== PhoP/Q and low Mg2+ inducible outer membrane protein H1 (oprH), Pseudomonas aeruginosa [G3XD11] ==

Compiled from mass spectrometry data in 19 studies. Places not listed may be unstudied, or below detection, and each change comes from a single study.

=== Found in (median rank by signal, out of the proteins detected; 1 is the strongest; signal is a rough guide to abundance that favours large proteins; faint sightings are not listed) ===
• pellicle biofilm | #9 of 1800 (1 study)
• cultured cells | #140 of 2800 (13 studies, middle half 19 to 350)
• intracellular in epithelial cells (Pseudomonas aeruginosa with Homo sapiens) | #290 of 4200 (1 study)
• cultured cells (Pseudomonas aeruginosa with Pseudomonas phage WCHPA-P1) | #300 of 3400 (1 study)
• cultured cells (Pseudomonas aeruginosa with Pseudomonas phage phiKZ) | #1000 of 3000 (2 studies, 420 to 1600)

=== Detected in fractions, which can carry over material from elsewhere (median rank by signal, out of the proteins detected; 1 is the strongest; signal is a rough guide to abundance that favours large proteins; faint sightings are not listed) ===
• cultured cells, membranes | #3 of 430 (1 study)
• cultured cells, extracellular vesicles | #8 of 1500 (2 studies, 3 to 12)
• cultured cells, soluble fraction | #420 of 2200 (1 study)

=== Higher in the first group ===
• Pseudomonas aeruginosa PA14 cultures | GcL lactonase vs inactive SsoPox 5A8 | 1.9× (n=4)
• Pseudomonas aeruginosa clinical isolate LESB58 grown in cation-adjusted Mueller-Hinton broth | carbenicillin (4 h) vs untreated 4 h control | 3× (n=4)

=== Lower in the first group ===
• Pseudomonas aeruginosa cultured in LB medium to early stationary phase | oxaborole-resistant mutant 11 vs wild type | 2.2× (n=4)
• Pseudomonas aeruginosa UCBPP-PA14 cells in MOPS minimal medium | nutrient-replete growth vs 48 h nitrogen starvation | 9× (n=4)